Tricin-7-O-saccharic acid

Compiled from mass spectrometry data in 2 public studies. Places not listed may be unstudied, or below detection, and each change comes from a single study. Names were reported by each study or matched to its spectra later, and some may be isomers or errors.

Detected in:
• mother bulb (Corydalis yanhusuo); 1 study
• son bulb (Corydalis yanhusuo); 1 study
• fruit (Prunus armeniaca); 1 study